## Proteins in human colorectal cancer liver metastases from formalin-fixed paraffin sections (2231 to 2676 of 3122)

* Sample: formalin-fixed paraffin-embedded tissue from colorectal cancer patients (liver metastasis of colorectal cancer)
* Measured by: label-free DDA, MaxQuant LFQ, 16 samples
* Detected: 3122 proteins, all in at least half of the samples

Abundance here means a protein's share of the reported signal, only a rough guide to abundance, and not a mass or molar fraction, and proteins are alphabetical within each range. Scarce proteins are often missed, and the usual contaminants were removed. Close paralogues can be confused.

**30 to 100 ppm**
AP3M1 [Q9Y2T2].

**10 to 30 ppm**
AAAS [Q9NRG9]; ABCC3 [O15438]; ABHD16A [O95870]; ABR [Q12979]; ACAD8 [Q9UKU7]; ACBD3 [Q9H3P7]; ACBD5 [Q5T8D3]; ACOX3 [O15254]; ACSM2A [Q08AH3]; ACSM3 [Q53FZ2]; ADAM10 [O14672]; ADI1 [Q9BV57]; ADRM1 [Q16186]; AFM [P43652].
AGFG1 [P52594]; AKAP1 [Q92667]; AKR1C2 [P52895]; AKT1 [P31749]; ALDH1L2 [Q3SY69]; ALG1 [Q9BT22]; ALG2 [Q9H553]; AMPD2 [Q01433]; AOC1 [P19801]; AP1M1 [Q9BXS5]; AP1S1 [P61966]; AP2S1 [P53680]; APOBR [Q0VD83]; APOC3 [P02656].
APOM [O95445]; APPL1 [Q9UKG1]; ARFGAP2 [Q8N6H7]; ARHGAP17 [Q68EM7]; ARHGEF2 [Q92974]; ARMCX3 [Q9UH62]; ARMT1 [Q9H993]; ARPC5L [Q9BPX5]; ATAD1 [Q8NBU5]; ATG7 [O95352]; ATOX1 [O00244]; ATP2B4 [P23634]; ATP6V0A1 [Q93050]; ATXN10 [Q9UBB4].
AUH [Q13825]; B2R6W1 (Complement component C7); BAIAP2L1 [Q9UHR4]; BCCIP [Q9P287]; BCKDHB [P21953]; BCKDK [O14874]; BHMT2 [Q9H2M3]; BIN1 [B7Z6Y2]; BLMH [Q13867]; BPI [P17213]; BRCC3 [P46736]; BROX [Q5VW32]; CAPN5 [O15484]; CARS2 [Q9HA77].
CAVIN3 [Q969G5]; CBX5 [P45973]; CCDC124 [Q96CT7]; CCS [O14618]; CD81 [P60033]; CDK11B/CDK11A [P21127]; CELF2 [E9PC62]; CFD [P00746]; CHMP3 [Q9Y3E7]; CHORDC1 [Q9UHD1]; CIB1 [Q99828]; CKAP5 [Q14008]; CLC [Q05315]; CLEC11A [Q9Y240].
CLPB [Q9H078]; CLPP [Q16740]; CLPX [O76031]; CNBP [P62633]; CNOT9 [Q92600]; COMMD3 [Q9UBI1]; COMMD8 [Q9NX08]; COPG2 [Q9UBF2]; COPS3 [Q9UNS2]; COPS7B [Q9H9Q2]; COPS8 [Q99627]; COPZ1 [P61923]; COX20 [Q5RI15]; CPSF1 [Q10570].
CPSF7 [Q8N684]; CSRP2 [Q16527]; CST3 [P01034]; CSTF2 [P33240]; CSTF3 [Q12996]; CTNNA2 [P26232]; CTNNBL1 [Q8WYA6]; CTSH [P09668]; CUL5 [Q93034]; CYP20A1 [Q6UW02]; CYP51A1 [Q16850]; CZIB [Q9NWV4]; DCTN4 [Q9UJW0]; DDX27 [Q96GQ7].
DERL1 [Q9BUN8]; DFFA [O00273]; DGLUCY [Q7Z3D6]; DHRS1 [Q96LJ7]; DHTKD1 [Q96HY7]; DNAAF5 [Q86Y56]; DNAJA2 [O60884]; DNAJC10 [Q8IXB1]; DOCK7 [Q96N67]; DPYD [Q12882]; DUSP23 [Q9BVJ7]; DYNC1LI1 [Q9Y6G9]; DYNLT1 [P63172]; EBNA1BP2 [Q99848].
ECM1 [Q16610]; EFL1 [Q7Z2Z2]; EIF2B4 [Q9UI10]; EMC2 [Q15006]; EMG1 [Q92979]; ENAH [Q8N8S7]; ENG [P17813]; ENOPH1 [Q9UHY7]; ENTPD1 [P49961]; ERLIN1 [O75477]; EVL [Q9UI08]; EXOC2 [Q96KP1]; EXOC3 [O60645]; EXOC4 [Q96A65].
EXOSC4 [Q9NPD3]; F11R [Q9Y624]; FABP3 [P05413]; FAM114A1 [Q8IWE2]; FAM3D [Q96BQ1]; FAM98A [Q8NCA5]; FAP [Q12884]; FBLL1 [A6NHQ2]; FCGBP [Q9Y6R7]; FCGRT [P55899]; FDFT1 [P37268]; FDX1 [P10109]; FIP1L1 [Q6UN15]; GALK2 [Q01415].
GALNT3 [Q14435]; GALT [P07902]; GAMT [Q14353]; GAPVD1 [Q14C86]; GBF1 [Q92538]; GGCT [O75223]; GGT1/GGT3P/GGT2P [P19440]; GK/GK3 [P32189]; GLRX [P35754]; GLYR1 [Q49A26]; GMFG [O60234]; GNAQ [P50148]; GNG12 [Q9UBI6]; GNL1 [P36915].
GNL3 [Q9BVP2]; GOLM1 [Q8NBJ4]; GOLPH3 [Q9H4A6]; GPC6 [Q9Y625]; GPD1L [Q8N335]; GPHN [Q9NQX3]; GRK2 [P25098]; GRSF1 [Q12849]; GRWD1 [Q9BQ67]; GYS1 [P13807]; HCCS [P53701]; HDAC2 [Q92769]; HDAC6 [Q9UBN7]; HDHD2 [Q9H0R4].
HLA-C [P10321]; HMBS [P08397]; HSD11B2 [P80365]; HSPBP1 [Q9NZL4]; HTRA1 [Q92743]; IAH1 [Q2TAA2]; IBA57 [Q5T440]; IDI1 [Q13907]; IFI35 [P80217]; IGHV3OR16-9 [A0A0B4J2B5]; IL16 [Q14005]; IRF2BP2 [Q7Z5L9]; ISLR [O14498]; ITGA5 [P08648].
ITGB5 [P18084]; JPT2 [Q9H910]; KCNAB2 [Q13303]; KIF13B [Q9NQT8]; KLKB1 [P03952]; KNS2 [Q7RTQ9]; KPNA4 [O00629]; KYNU [Q16719]; LAMB3 [Q13751]; LAMTOR2 [Q9Y2Q5]; LARS2 [Q15031]; LCMT1 [Q9UIC8]; LDHD [Q86WU2]; LHPP [Q9H008].
LMCD1 [Q9NZU5]; LNPEP [Q9UIQ6]; LNPK [Q9C0E8]; LSM3 [P62310]; LSM8 [O95777]; LUC7L3 [O95232]; MAP1B [P46821]; MAP2K3 [P46734]; MAP7 [Q14244]; MAPK13 [O15264]; MBNL1 [Q9NR56]; MCAM [P43121]; MCM2 [P49736]; MECP2 [P51608].
MECR [Q9BV79]; MFF [Q9GZY8]; MGST2 [Q99735]; MIA3 [Q5JRA6]; MICAL1 [Q8TDZ2]; MIPEP [Q99797]; MMS19 [Q96T76]; MPDU1 [J3QS48]; MPI [P34949]; MRC2 [Q9UBG0]; MRI1 [Q9BV20]; MRPL11 [Q9Y3B7]; MRPL15 [Q9P015]; MRPL21 [Q7Z2W9].
MRPL23 [Q16540]; MRPL27 [Q9P0M9]; MRPL28 [Q13084]; MRPL41 [Q8IXM3]; MRPL45 [Q9BRJ2]; MRPL47 [Q9HD33]; MRPL48 [Q96GC5]; MRPS10 [P82664]; MRPS17 [Q9Y2R5]; MRPS18A [Q9NVS2]; MRPS30 [Q9NP92]; MRPS35 [P82673]; MRTO4 [Q9UKD2]; MSRA [Q9UJ68].
MTHFD1L [Q6UB35]; MTHFS [P49914]; MTX1 [Q13505]; MTX2 [O75431]; MYCBP [Q99417]; MYH10 [P35580]; MYO18A [Q92614]; NAA50 [Q9GZZ1]; NAE1 [Q13564]; NAGA [P17050]; NAGLU [P54802]; NAPG [Q99747]; NARS2 [Q96I59]; NCF1/NCF1B/NCF1C [P14598].
NDUFAF4 [Q9P032]; NDUFB3 [O43676]; NDUFB6 [O95139]; NDUFB8 [O95169]; NEK7 [Q8TDX7]; NELFCD [Q8IXH7]; NFS1 [Q9Y697]; NHP2 [Q9NX24]; NIF3L1 [Q9GZT8]; NLN [Q9BYT8]; NMES1 [Q9C002]; NOP2 [P46087]; NRBP1 [Q9UHY1]; NT5C3A [Q9H0P0].
NTPCR [Q9BSD7]; NUCB2 [P80303]; NUDT19 [A8MXV4]; NUDT4B/NUDT4 [A0A024RBG1]; NUP35 [Q8NFH5]; NUP54 [Q7Z3B4]; NUP85 [Q9BW27]; OAS1 [P00973]; OGFR [Q9NZT2]; OSGEP [Q9NPF4]; OTULINL [Q9NUU6]; OXA1L [Q15070]; OXCT1 [P55809]; P4HA2 [O15460].
PACS1 [Q6VY07]; PARP9 [Q8IXQ6]; PBDC1 [Q9BVG4]; PBXIP1 [Q96AQ6]; PCID2 [Q5JVF3]; PCYT2 [Q99447]; PDK3 [Q15120]; PDLIM2 [Q96JY6]; PDS5A [Q29RF7]; PECR [Q9BY49]; PEF1 [Q9UBV8]; PGP [A6NDG6]; PHYH [O14832]; PIGS [Q96S52].
PIGT [Q969N2]; PITHD1 [Q9GZP4]; PITPNA [Q00169]; PKLR [P30613]; PLEKHO2 [Q8TD55]; PLIN2 [Q99541]; PNN [Q9H307]; POGLUT3 [Q7Z4H8]; POLR1C [O15160]; POLR2A [P24928]; POLR2B [P30876]; PPAT [Q06203]; PPID [Q08752]; PPM1A [P35813].
PPM1F [P49593]; PPP2R5D [Q14738]; PPP5C [P53041]; PRCP [P42785]; PREB [Q9HCU5]; PRKACA [P17612]; PRKCD [Q05655]; PRKG1 [Q13976]; PRPF31 [Q8WWY3]; PRPF40A [O75400]; PSIP1 [O75475]; PSMG1 [O95456]; PSMG2 [Q969U7]; PTGFRN [Q9P2B2].
PTK2 [Q05397]; PTMA [P06454]; PTPN23 [Q9H3S7]; PURB [Q96QR8]; PXN [P49023]; PYCRL [B4DGI7]; Q0PNF2 (Stabilin-1); QNG1 [Q5T6V5]; RAB22A [Q9UL26]; RAB25 [P57735]; RAB35 [Q15286]; RAB3GAP1 [Q15042]; RAB3GAP2 [Q9H2M9]; RAB5B [P61020].
RABGGTA [Q92696]; RAD21 [O60216]; RAD23A [P54725]; RANBP3 [Q9H6Z4]; RBM10 [P98175]; RDH13 [Q8NBN7]; RDH14 [Q9HBH5]; REEP6 [Q96HR9]; RETSAT [Q6NUM9]; REXO2 [Q9Y3B8]; RIC8A [Q9NPQ8]; RP2 [O75695]; RPF2 [Q9H7B2]; RPL36AL [Q969Q0].
RPP30 [P78346]; RRAGC/RRAGD [Q9HB90]; RRP12 [Q5JTH9]; RUFY1 [Q96T51]; RUSF1 [Q96GQ5]; SAP18 [O00422]; SART1 [O43290]; SCPEP1 [Q9HB40]; SCRIB [Q14160]; SDHC [Q99643]; SEC11C [Q9BY50]; SEC16A [O15027]; SEC24A [O95486]; SEC24B [O95487].
SEH1L [Q96EE3]; SEPHS2 [Q99611]; SEPTIN10 [Q9P0V9]; SERPINA6 [P08185]; SERPINE2 [P07093]; SF3B4 [Q15427]; SF3B6 [Q9Y3B4]; SGTA [O43765]; SH3BP1 [Q9Y3L3]; SH3GL1 [Q99961]; SHPK [Q9UHJ6]; SHTN1 [A0MZ66]; SIGMAR1 [Q99720]; SIRT5 [Q9NXA8].
SKIC8 [Q9GZS3]; SLC16A1 [P53985]; SMARCD2 [Q92925]; SMCHD1 [A6NHR9]; SNTB1 [Q13884]; SORBS1 [Q9BX66]; SQSTM1 [Q13501]; SRRM1 [Q8IYB3]; ST14 [Q9Y5Y6]; STAM [Q92783]; STBD1 [O95210]; STING1 [Q86WV6]; STK10 [O94804]; STK39 [Q9UEW8].
STX4 [Q12846]; STXBP1 [P61764]; SUOX [P51687]; SUPT5H [O00267]; SYMPK [Q92797]; SYNJ2BP [P57105]; TARS2 [Q9BW92]; TATDN1 [Q6P1N9]; TAX1BP3 [O14907]; TBC1D4 [O60343]; TBCD [Q9BTW9]; TBL1XR1 [Q9BZK7]; TCIRG1 [Q13488]; TCOF1 [Q13428].
THYN1 [Q9P016]; TIPRL [O75663]; TK2 [O00142]; TMEM167A [Q8TBQ9]; TMX4 [Q9H1E5]; TNS3 [Q68CZ2]; TOMM20 [Q15388]; TP53RK [Q96S44]; TRMT10C [Q7L0Y3]; TRMT112 [Q9UI30]; TUBA1C [Q9BQE3]; UAP1 [Q16222]; UBA5 [Q9GZZ9]; UBA7 [P41226].
UBE2L6 [O14933]; UBE2Z [Q9H832]; UBE4A [Q14139]; UBTF [P17480]; UBXN1 [Q04323]; UFD1 [Q92890]; UGT1A4 [P22310]; UGT2B15 [P54855]; UROD [P06132]; USP39 [Q53GS9]; VILL [O15195]; VKORC1L1 [Q8N0U8]; VPS25 [Q9BRG1]; VPS28 [Q9UK41].
VPS36 [Q86VN1]; VPS51 [Q9UID3]; VWA5A [O00534]; WASHC4 [Q2M389]; WDR11 [Q9BZH6]; WDR12 [Q9GZL7]; WDR18 [Q9BV38]; WDR5 [P61964]; WDR82 [Q6UXN9]; YARS2 [Q9Y2Z4]; ZMPSTE24 [O75844].